# Protein content of untreated NIH 3T3 mouse fibroblasts [1-304 of 1217]

NIH 3T3 is an immortalized mouse embryonic fibroblast line widely used as a model of adherent mesenchymal cells. Here, untreated cells grown in serum-containing medium were lysed in RIPA buffer and their proteins measured by label-free mass spectrometry. They served as the unstressed reference in a study of how oxidative-stress-induced senescence remodels focal adhesions.

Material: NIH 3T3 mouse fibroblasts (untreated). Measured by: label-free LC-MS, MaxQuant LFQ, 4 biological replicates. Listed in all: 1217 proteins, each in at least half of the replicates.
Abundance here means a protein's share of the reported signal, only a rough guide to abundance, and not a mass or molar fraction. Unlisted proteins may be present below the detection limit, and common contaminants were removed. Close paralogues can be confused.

1. Actb/Actg1, Actin, cytoplasmic 1; 6.1%
2. Vim, Vimentin; 3.5%
3. H4c1, Histone H4; 3.3%
4. Hsp90ab1, Heat shock protein HSP 90-beta; 3.1%
5. Hspa8, Heat shock cognate 71 kDa protein; 2.4%
6. H3c2, Histone H3.2; 2%
7. Tuba1b, Tubulin alpha-1B chain; 1.7%
8. Eef1a1, Elongation factor 1-alpha 1; 1.7%
9. Gapdh, Glyceraldehyde-3-phosphate dehydrogenase; 1.7%
10. Ppia, Peptidyl-prolyl cis-trans isomerase A; 1.7%
11. Anxa2, Annexin A2; 1.6%
12. Pkm, Pyruvate kinase PKM; 1.6%
13. Tubb5, Tubulin beta-5 chain; 1.5%
14. Eno1, Alpha-enolase; 1.4%
15. H2bc7/H2bc18/H2bc14/…, Histone H2B type 1-F/J/L; 1.3%
16. Anxa1, Annexin A1; 1.2%
17. Pgk1, Phosphoglycerate kinase 1; 1.1%
18. Rps27a/Ubc/Ubb, Ubiquitin-ribosomal protein eS31 fusion protein; 1%
19. Nme2, Nucleoside diphosphate kinase B; 0.94%
20. Hspd1, 60 kDa heat shock protein, mitochondrial; 0.83%
21. Eef2, Elongation factor 2; 0.81%
22. Atp5f1a, ATP synthase F(1) complex subunit alpha, mitochondrial; 0.8%
23. Cfl1, Cofilin-1; 0.78%
24. Atp5f1b, ATP synthase F(1) complex catalytic subunit beta, mitochondrial; 0.78%
25. Ncl, Nucleolin; 0.74%
26. Hsp90aa1, Heat shock protein HSP 90-alpha; 0.72%
27. Prdx1, Peroxiredoxin-1; 0.64%
28. Lgals1, Galectin-1; 0.64%
29. Ywhae, 14-3-3 protein epsilon; 0.61%
30. Hsp90b1, Endoplasmin; 0.56%
31. Pfn1, Profilin-1; 0.55%
32. Pdia3, Protein disulfide-isomerase A3; 0.54%
33. P4hb, Protein disulfide-isomerase; 0.52%
34. Eif4a1, Eukaryotic initiation factor 4A-I; 0.51%
35. Mdh2, Malate dehydrogenase, mitochondrial; 0.49%
36. Hspa5, Endoplasmic reticulum chaperone BiP; 0.48%
37. Aldoa, Fructose-bisphosphate aldolase A; 0.44%
38. Ldha, L-lactate dehydrogenase A chain; 0.42%
39. Eef1g, Elongation factor 1-gamma; 0.41%
40. Rack1, Small ribosomal subunit protein RACK1; 0.41%
41. Rps4x, Small ribosomal subunit protein eS4; 0.38%
42. Rpsa, Small ribosomal subunit protein uS2; 0.38%
43. Lmna, Prelamin-A/C; 0.37%
44. Serpinh1, Serpin H1; 0.36%
45. H2az2/H2az1, Histone H2A.V; 0.36%
46. Esd, S-formylglutathione hydrolase; 0.35%
47. Gsta4, Glutathione S-transferase A4; 0.35%
48. Pgam1, Phosphoglycerate mutase 1; 0.34%
49. Akr1b1, Aldo-keto reductase family 1 member B1; 0.34%
50. Vcp, Transitional endoplasmic reticulum ATPase; 0.33%
51. Hnrnpa3, Heterogeneous nuclear ribonucleoprotein A3; 0.33%, found in 3 of 4
52. Flna, Filamin-A; 0.33%
53. Psat1, Phosphoserine aminotransferase; 0.33%
54. Arhgdia, Rho GDP-dissociation inhibitor 1; 0.32%
55. Plec, Plectin; 0.32%
56. Hnrnpa1, Heterogeneous nuclear ribonucleoprotein A1; 0.31%
57. Rpl4, Large ribosomal subunit protein uL4; 0.31%
58. Rps16, Small ribosomal subunit protein uS9; 0.31%
59. Rps2, Small ribosomal subunit protein uS5; 0.3%
60. Hnrnpa2b1, Heterogeneous nuclear ribonucleoproteins A2/B1; 0.3%
61. Lgals3, Galectin-3; 0.3%, found in 3 of 4
62. Rpl7, Large ribosomal subunit protein uL30; 0.29%
63. Rps9, Small ribosomal subunit protein uS4; 0.29%
64. Cct2, T-complex protein 1 subunit beta; 0.28%
65. Ran, GTP-binding nuclear protein Ran; 0.27%
66. Tpi1, Triosephosphate isomerase; 0.26%
67. Tkt, Transketolase; 0.26%
68. Rps8, Small ribosomal subunit protein eS8; 0.26%, found in 3 of 4
69. Anxa5, Annexin A5; 0.26%
70. H1-2, Histone H1.2; 0.25%, found in 3 of 4
71. Atic, Bifunctional purine biosynthesis protein ATIC; 0.25%
72. Actn4, Alpha-actinin-4; 0.25%
73. Hspe1, 10 kDa heat shock protein, mitochondrial; 0.25%, found in 3 of 4
74. Rpl14, Large ribosomal subunit protein eL14; 0.25%
75. Cct4, T-complex protein 1 subunit delta; 0.24%
76. Fasn, Fatty acid synthase; 0.24%
77. Ppp2r5c, Serine/threonine-protein phosphatase 2A 56 kDa regulatory subunit gamma isoform; 0.24%
78. Pcna, Proliferating cell nuclear antigen; 0.24%
79. Ahnak, AHNAK nucleoprotein (desmoyokin); 0.24%, found in 3 of 4
80. Actg1, Gamma actin-like protein; 0.24%, found in 3 of 4
81. Gpi, Glucose-6-phosphate isomerase; 0.23%
82. Gsn, Gelsolin; 0.23%
83. Rps3a, Small ribosomal subunit protein eS1; 0.23%, found in 3 of 4
84. Rpl27, Large ribosomal subunit protein eL27; 0.22%, found in 3 of 4
85. Rps3, Small ribosomal subunit protein uS3; 0.22%
86. Rplp0, Large ribosomal subunit protein uL10; 0.22%
87. Shmt2, Serine hydroxymethyltransferase, mitochondrial; 0.21%
88. Hspa4, Heat shock 70 kDa protein 4; 0.21%
89. Pabpc1, Polyadenylate-binding protein 1; 0.21%
90. Cct3, T-complex protein 1 subunit gamma; 0.21%
91. Cct8, T-complex protein 1 subunit theta; 0.21%
92. Calr, Calreticulin; 0.21%
93. Eef1d, Elongation factor 1-delta; 0.21%
94. Prdx6, Peroxiredoxin-6; 0.21%
95. Rpl18, Large ribosomal subunit protein eL18; 0.2%, found in 3 of 4
96. Cct6a, T-complex protein 1 subunit zeta; 0.2%
97. Npm1, Nucleophosmin; 0.2%
98. Hnrnpk, Heterogeneous nuclear ribonucleoprotein K; 0.19%
99. Hnrnpu, Heterogeneous nuclear ribonucleoprotein U; 0.19%
100. Rps13, Small ribosomal subunit protein uS15; 0.19%
101. Rps15a, Small ribosomal subunit protein uS8; 0.19%
102. Eif5a, Eukaryotic translation initiation factor 5A-1; 0.19%
103. Got2, Aspartate aminotransferase, mitochondrial; 0.19%
104. Rps7, Small ribosomal subunit protein eS7; 0.19%
105. Tcp1, T-complex protein 1 subunit alpha; 0.18%
106. Mtap, S-methyl-5'-thioadenosine phosphorylase; 0.18%
107. Cct5, T-complex protein 1 subunit epsilon; 0.18%
108. Vdac1, Non-selective voltage-gated ion channel VDAC1; 0.18%, found in 3 of 4
109. Msn, Moesin; 0.18%
110. Hspa9, Stress-70 protein, mitochondrial; 0.17%
111. Slc25a5, ADP/ATP translocase 2; 0.17%
112. Naca, Nascent polypeptide-associated complex subunit alpha, muscle-specific form; 0.17%, found in 3 of 4
113. Rpl10a, Large ribosomal subunit protein uL1; 0.17%
114. Acly, ATP-citrate synthase; 0.17%
115. Rpl6, Large ribosomal subunit protein eL6; 0.17%
116. Snd1, Staphylococcal nuclease domain-containing protein 1; 0.17%
117. Rpl7a, Large ribosomal subunit protein eL8; 0.17%
118. Hnrnpab, Heterogeneous nuclear ribonucleoprotein A/B; 0.17%
119. Myh9, Myosin-9; 0.17%
120. Rps6, Small ribosomal subunit protein eS6; 0.16%, found in 3 of 4
121. Cct7, T-complex protein 1 subunit eta; 0.16%
122. Taldo1, Transaldolase; 0.16%
123. H2ac4/H2ac11/H2ac15/…, Histone H2A type 1-B; 0.16%
124. Cltc, Clathrin heavy chain 1; 0.15%
125. Rpl23a, Large ribosomal subunit protein uL23; 0.15%, found in 3 of 4
126. Uba1, Ubiquitin-like modifier-activating enzyme 1; 0.15%
127. Rars1, Arginine--tRNA ligase, cytoplasmic; 0.15%
128. Flnc, Filamin-C; 0.15%
129. Sfpq, Splicing factor, proline- and glutamine-rich; 0.15%
130. Ddx5, Probable ATP-dependent RNA helicase DDX5; 0.15%, found in 3 of 4
131. Naa25, N-alpha-acetyltransferase 25, NatB auxiliary subunit; 0.15%
132. Rpl13, Large ribosomal subunit protein eL13; 0.15%, found in 3 of 4
133. Prdx4, Peroxiredoxin-4; 0.15%, found in 3 of 4
134. Nedd4, E3 ubiquitin-protein ligase NEDD4; 0.14%
135. Rpl12, Large ribosomal subunit protein uL11; 0.14%, found in 3 of 4
136. Rpl9, Large ribosomal subunit protein uL6; 0.14%, found in 3 of 4
137. Rpl22, Large ribosomal subunit protein eL22; 0.14%, found in 3 of 4
138. Rpl10/Rpl10l, Large ribosomal subunit protein uL16; 0.14%
139. Gdi2, Rab GDP dissociation inhibitor beta; 0.13%
140. Cs, Citrate synthase, mitochondrial; 0.13%
141. Gsto1, Glutathione S-transferase omega-1; 0.13%
142. Txn, Thioredoxin; 0.13%
143. Rps14, Small ribosomal subunit protein uS11; 0.13%, found in 3 of 4
144. Ctps1, CTP synthase 1; 0.13%
145. Rps20, Small ribosomal subunit protein uS10; 0.13%, found in 3 of 4
146. Rpl21, Large ribosomal subunit protein eL21; 0.13%, found in 3 of 4
147. Phgdh, D-3-phosphoglycerate dehydrogenase; 0.13%
148. Gm10358, Glyceraldehyde-3-phosphate dehydrogenase; 0.13%, found in 3 of 4
149. Clic1, Chloride intracellular channel protein 1; 0.12%
150. Cse1l, Exportin-2; 0.12%
151. Crabp1, Cellular retinoic acid-binding protein 1; 0.12%, found in 3 of 4
152. Tpt1, Translationally-controlled tumor protein; 0.12%
153. Cavin1, Caveolae-associated protein 1; 0.12%, found in 3 of 4
154. Ywhaz, 14-3-3 protein zeta/delta; 0.12%
155. Hnrnpf, Heterogeneous nuclear ribonucleoprotein F; 0.12%
156. Pdia6, Protein disulfide-isomerase A6; 0.12%
157. Vars1, Valine--tRNA ligase; 0.12%
158. Actn1, Alpha-actinin-1; 0.12%, found in 3 of 4
159. Hmgb1, High mobility group protein B1; 0.11%, found in 3 of 4
160. Arf1/Arf3/Arf2, ADP-ribosylation factor 1; 0.11%
161. Mdh1, Malate dehydrogenase, cytoplasmic; 0.11%
162. Set, Protein SET; 0.11%
163. Anxa3, Annexin A3; 0.11%
164. Ddx39b, Spliceosome RNA helicase Ddx39b; 0.11%
165. Idh2, Isocitrate dehydrogenase [NADP], mitochondrial; 0.11%
166. Ptbp1, Polypyrimidine tract-binding protein 1; 0.11%
167. Prdx2, Peroxiredoxin-2; 0.11%
168. Rpl38, Large ribosomal subunit protein eL38; 0.11%
169. Rps11, Small ribosomal subunit protein uS17; 0.11%, found in 3 of 4
170. Rpl18a, Large ribosomal subunit protein eL20; 0.11%, found in 3 of 4
171. Fbl, rRNA 2'-O-methyltransferase fibrillarin; 0.1%
172. Mybbp1a, Myb-binding protein 1A; 0.1%
173. Iqgap1, Ras GTPase-activating-like protein IQGAP1; 0.1%
174. Pgd, 6-phosphogluconate dehydrogenase, decarboxylating; 0.1%
175. Pebp1, Phosphatidylethanolamine-binding protein 1; 0.1%, found in 3 of 4
176. Glud1, Glutamate dehydrogenase 1, mitochondrial; 0.1%, found in 3 of 4
177. Rps12, Small ribosomal subunit protein eS12; 0.1%, found in 3 of 4
178. Flnb, Filamin-B; 0.1%
179. Hnrnpd, Heterogeneous nuclear ribonucleoprotein D0; 0.1%, found in 3 of 4
180. Slc25a3, Solute carrier family 25 member 3; 0.1%
181. Rpl23, Large ribosomal subunit protein uL14; 0.099%, found in 3 of 4
182. Nap1l1, Nucleosome assembly protein 1-like 1; 0.099%
183. Eef1b, Elongation factor 1-beta; 0.097%, found in 3 of 4
184. Rpl27a, Large ribosomal subunit protein uL15; 0.095%, found in 3 of 4
185. Cand1, Cullin-associated NEDD8-dissociated protein 1; 0.095%
186. Cyb5r3, NADH-cytochrome b5 reductase 3; 0.095%
187. Asns, Asparagine synthetase [glutamine-hydrolyzing]; 0.094%
188. Ahcy, Adenosylhomocysteinase; 0.094%, found in 3 of 4
189. Canx, Calnexin; 0.094%
190. Fkbp4, Peptidyl-prolyl cis-trans isomerase FKBP4; 0.092%
191. Phb1, Prohibitin 1; 0.092%
192. Impdh2, Inosine-5'-monophosphate dehydrogenase 2; 0.09%
193. Acat2, Acetyl-CoA acetyltransferase, cytosolic; 0.09%
194. Rps18, Small ribosomal subunit protein uS13; 0.09%, found in 3 of 4
195. Gars1, Glycine--tRNA ligase; 0.09%
196. Cdk1, Cyclin-dependent kinase 1; 0.088%
197. Vdac2, Non-selective voltage-gated ion channel VDAC2; 0.088%, found in 3 of 4
198. Syncrip, Heterogeneous nuclear ribonucleoprotein Q; 0.088%
199. Ddb1, DNA damage-binding protein 1; 0.087%
200. Rpn1, Dolichyl-diphosphooligosaccharide--protein glycosyltransferase subunit 1; 0.087%
201. Rpl3, Large ribosomal subunit protein uL3; 0.085%, found in 3 of 4
202. Phb2, Prohibitin-2; 0.085%
203. Rps19, Small ribosomal subunit protein eS19; 0.085%, found in 3 of 4
204. Rps24, Small ribosomal subunit protein eS24; 0.085%
205. Rps10, Small ribosomal subunit protein eS10; 0.084%
206. Tubb4b/Tubb4a, Tubulin beta-4B chain; 0.083%, found in 3 of 4
207. Ywhaq, 14-3-3 protein theta; 0.083%
208. Rtn4, Reticulon-4; 0.081%
209. Gstp1, Glutathione S-transferase P 1; 0.081%
210. Oat, Ornithine aminotransferase, mitochondrial; 0.08%, found in 3 of 4
211. Stip1, Stress-induced-phosphoprotein 1; 0.08%, found in 3 of 4
212. Cbx3, Chromobox protein homolog 3; 0.079%, found in 3 of 4
213. Dpysl2, Dihydropyrimidinase-related protein 2; 0.078%
214. Cacybp, Calcyclin-binding protein; 0.078%, found in 3 of 4
215. Rpl24, Large ribosomal subunit protein eL24; 0.077%, found in 3 of 4
216. Eif3a, Eukaryotic translation initiation factor 3 subunit A; 0.077%
217. Psma6, Proteasome subunit alpha type-6; 0.077%, found in 3 of 4
218. Lrpprc, Leucine-rich PPR motif-containing protein, mitochondrial; 0.077%
219. Rpl17, Large ribosomal subunit protein uL22; 0.077%, found in 3 of 4
220. Rps25, Small ribosomal subunit protein eS25; 0.076%, found in 3 of 4
221. Ugdh, UDP-glucose 6-dehydrogenase; 0.076%
222. G6pdx, Glucose-6-phosphate 1-dehydrogenase X; 0.076%
223. Ganab, Neutral alpha-glucosidase AB; 0.075%
224. Fdps, Farnesyl pyrophosphate synthase; 0.075%
225. Pa2g4, Proliferation-associated protein 2G4; 0.075%
226. Rac1/Rac3, Ras-related C3 botulinum toxin substrate 1; 0.075%, found in 3 of 4
227. Cap1, Adenylyl cyclase-associated protein 1; 0.073%
228. Ppp1ca, Serine/threonine-protein phosphatase PP1-alpha catalytic subunit; 0.072%
229. Myof, Myof protein; 0.072%
230. Hnrnpm, Heterogeneous nuclear ribonucleoprotein M; 0.071%
231. Dync1h1, Cytoplasmic dynein 1 heavy chain 1; 0.071%
232. Psma7, Proteasome subunit alpha type-7; 0.071%
233. Psmd2, 26S proteasome non-ATPase regulatory subunit 2; 0.07%
234. Wdr1, WD repeat-containing protein 1; 0.07%, found in 3 of 4
235. Fscn1, Fascin; 0.07%
236. Pcbp2, Poly(rC)-binding protein 2; 0.069%
237. Rps26, Small ribosomal subunit protein eS26; 0.069%
238. Atp5f1c, ATP synthase F(1) complex subunit gamma, mitochondrial; 0.069%, found in 3 of 4
239. Kpnb1, Importin subunit beta-1; 0.068%
240. Paics, Bifunctional phosphoribosylaminoimidazole carboxylase/phosphoribosylaminoimidazole succinocarboxamide synthetase; 0.068%
241. Tubb6, Tubulin beta-6 chain; 0.068%
242. Rpl30, Large ribosomal subunit protein eL30; 0.068%, found in 3 of 4
243. Oxct1, Succinyl-CoA:3-ketoacid coenzyme A transferase 1, mitochondrial; 0.068%
244. Tmpo, Lamina-associated polypeptide 2, isoforms beta/delta/epsilon/gamma; 0.067%, found in 3 of 4
245. Psma1, Proteasome subunit alpha type-1; 0.067%, found in 3 of 4
246. Hnrnpc, Heterogeneous nuclear ribonucleoproteins C1/C2; 0.067%
247. Rpl8, Large ribosomal subunit protein uL2; 0.066%, found in 3 of 4
248. Nono, Non-POU domain-containing octamer-binding protein; 0.066%
249. Hsph1, Heat shock protein 105 kDa; 0.065%, found in 3 of 4
250. Sod1, Superoxide dismutase [Cu-Zn]; 0.065%, found in 3 of 4
251. Rab7a, Ras-related protein Rab-7a; 0.064%, found in 3 of 4
252. Rpl15, Large ribosomal subunit protein eL15; 0.064%
253. Ywhag, 14-3-3 protein gamma; 0.063%
254. Txnrd1, Thioredoxin reductase 1, cytoplasmic; 0.063%
255. Rps5, Small ribosomal subunit protein uS7; 0.063%
256. Fabp5, Fatty acid-binding protein 5; 0.061%, found in 3 of 4
257. Rpl26, Large ribosomal subunit protein uL24; 0.061%, found in 3 of 4
258. Vat1, Synaptic vesicle membrane protein VAT-1 homolog; 0.061%, found in 3 of 4
259. Psmd11, 26S proteasome non-ATPase regulatory subunit 11; 0.06%
260. Pcbp1, Poly(rC)-binding protein 1; 0.06%
261. Actr3, Actin-related protein 3; 0.06%
262. Rbm3, RNA-binding protein 3; 0.059%
263. Ddx3x/D1Pas1, ATP-dependent RNA helicase DDX3X; 0.059%
264. Cox4i1, Cytochrome c oxidase subunit 4 isoform 1, mitochondrial; 0.059%, found in 3 of 4
265. Rpl13a, Large ribosomal subunit protein uL13; 0.058%, found in 3 of 4
266. Septin9, Septin-9; 0.058%, found in 3 of 4
267. Snrpd1, Small nuclear ribonucleoprotein Sm D1; 0.058%, found in 3 of 4
268. Tpm3, Tpm3 protein; 0.058%, found in 3 of 4
269. Psma4, Proteasome subunit alpha type-4; 0.057%
270. Elavl1, ELAV-like protein 1; 0.057%, found in 3 of 4
271. Mthfd1, C-1-tetrahydrofolate synthase, cytoplasmic; 0.056%, found in 3 of 4
272. Nop56, Nucleolar protein 56; 0.055%, found in 3 of 4
273. Rpl11, Large ribosomal subunit protein uL5; 0.055%, found in 3 of 4
274. Ruvbl2, RuvB-like 2; 0.055%, found in 3 of 4
275. Gmps, GMP synthase [glutamine-hydrolyzing]; 0.055%
276. Rps28, Small ribosomal subunit protein eS28; 0.055%, found in 3 of 4
277. Ipo5, Importin-5; 0.054%
278. Rps17, Small ribosomal subunit protein eS17; 0.054%, found in 3 of 4
279. Por, NADPH--cytochrome P450 reductase; 0.054%
280. H1-5, Histone H1.5; 0.053%, found in 3 of 4
281. Rnh1, Ribonuclease inhibitor; 0.053%, found in 3 of 4
282. Ppib, Peptidyl-prolyl cis-trans isomerase B; 0.053%, found in 3 of 4
283. Ptgr1, Prostaglandin reductase 1; 0.053%
284. Hnrnph1, Heterogeneous nuclear ribonucleoprotein H; 0.052%, found in 3 of 4
285. Rps23, Small ribosomal subunit protein uS12; 0.051%, found in 3 of 4
286. Hnrnpl, Heterogeneous nuclear ribonucleoprotein L; 0.051%
287. Aars1, Alanine--tRNA ligase, cytoplasmic; 0.051%
288. Hsd17b10, 3-hydroxyacyl-CoA dehydrogenase type-2; 0.051%
289. Arhgdib, Rho GDP-dissociation inhibitor 2; 0.051%, found in 3 of 4
290. St13, Hsc70-interacting protein; 0.05%, found in 3 of 4
291. Dstn, Destrin; 0.05%, found in 3 of 4
292. Ruvbl1, RuvB-like 1; 0.05%
293. Otub1, Ubiquitin thioesterase OTUB1; 0.05%
294. Eprs1, Bifunctional glutamate/proline--tRNA ligase; 0.049%
295. Yars1, Tyrosine--tRNA ligase, cytoplasmic; 0.049%
296. Ctsb, Cathepsin B; 0.048%
297. Ranbp1, Ran-specific GTPase-activating protein; 0.048%, found in 3 of 4
298. Prdx5, Peroxiredoxin-5, mitochondrial; 0.048%
299. Hsd17b12, Very-long-chain 3-oxoacyl-CoA reductase; 0.048%
300. Psma3, Proteasome subunit alpha type-3; 0.048%, found in 3 of 4
301. Eif2s3x/Eif2s3y, Eukaryotic translation initiation factor 2 subunit 3, X-linked; 0.047%, found in 3 of 4
302. Ppp2r1a, Serine/threonine-protein phosphatase 2A 65 kDa regulatory subunit A alpha isoform; 0.047%
303. Trim28, Transcription intermediary factor 1-beta; 0.047%, found in 3 of 4
304. Tuba1c/Tuba8, Tubulin alpha-1C chain; 0.047%, found in 3 of 4

The most abundant proteins are cytoskeletal (actin, vimentin, tubulins), core histones, chaperones such as HSP90 and HSC70, and glycolytic enzymes, as expected for a proliferating fibroblast line. Vimentin ranks second only to actin, consistent with the mesenchymal origin of these cells. Focal adhesion and actin-regulating proteins such as profilin-1, cofilin-1 and annexin A2 are also among the more abundant proteins.